**Heat acclimation at 37 °C versus 22 °C in wild-type Arabidopsis thaliana seedlings**

Three-day-old wild-type Arabidopsis seedlings were either kept at 22 °C or shifted to 37 °C for 4.5 hours, a mild heat treatment that primes plants to survive later, harsher heat (acquired thermotolerance). Heat triggers heat shock transcription factors, which induce chaperones that protect and refold damaged proteins.

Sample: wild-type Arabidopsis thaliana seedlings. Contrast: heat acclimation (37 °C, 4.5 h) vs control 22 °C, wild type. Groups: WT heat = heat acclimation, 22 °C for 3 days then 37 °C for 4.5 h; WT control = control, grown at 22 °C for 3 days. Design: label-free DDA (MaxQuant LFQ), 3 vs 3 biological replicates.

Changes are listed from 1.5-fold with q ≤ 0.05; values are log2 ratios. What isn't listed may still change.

Of 2181 proteins tested, 21 were higher and 6 lower in “WT heat” than in “WT control”.

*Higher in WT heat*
• HSP18.1 – 18.1 kDa class I heat shock protein; +8.8
• HSP70-5 – Heat shock 70 kDa protein 5; +7.3
• FKBP65 – Peptidyl-prolyl cis-trans isomerase FKBP65; +7.0
• HSP17.8 – 17.8 kDa class I heat shock protein; +6.3
• HSP17.6C – 17.6 kDa class I heat shock protein 3; +5.6
• HSP17.6B – 17.6 kDa class I heat shock protein 2; +5.5
• HSP17.4A – 17.4 kDa class I heat shock protein; +5.2
• HSP17.4B – 17.4 kDa class III heat shock protein; +4.6
• HSP17.6 – 17.6 kDa class II heat shock protein; +4.5
• MBF1C – Multiprotein-bridging factor 1c; +4.3
• HSP21 – Heat shock protein 21, chloroplastic; +4.3
• HSP17.7 – 17.7 kDa class II heat shock protein; +3.8
• CLPB1 – Chaperone protein ClpB1; +3.4
• HSP23.6 – 23.6 kDa heat shock protein, mitochondrial; +2.8
• HSP90-1 – Heat shock protein 90-1; +2.4
• GASA1 – Gibberellin-regulated protein 1; +1.4
• MBG8.21 – AT5g54940/MBG8_21; +1.3
• ERD10 – Dehydrin ERD10; +1.3
• T22K18.16 – AT3g10020/T22K18_16; +1.3
• T5J17.130 – DnaJ-like protein; +1.2
• GLN1-2 – Glutamine synthetase cytosolic isozyme 1-2; +1.2

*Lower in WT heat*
• ACO4 – 1-aminocyclopropane-1-carboxylate oxidase 4; -3.5
• RBG7 – Glycine-rich RNA-binding protein 7; -2.6
• At5g19370 – Rhodanese-like/PpiC domain-containing protein 12, chloroplastic; -2.0
• At2g26340 – Expressed protein; -2.0
• STR2 – Thiosulfate/3-mercaptopyruvate sulfurtransferase 2; -1.7
• At3g45310 – Thiol protease aleurain-like; -0.9

Most of the increases are heat shock proteins: many small HSPs of classes I and II, the disaggregase HSP101 (ClpB1), HSP90-1 and the transcriptional coactivator MBF1c. FKBP65 (ROF2), a heat-inducible FK506-binding protein, also rises strongly. The ethylene biosynthesis enzyme ACC oxidase 4 shows the largest decrease.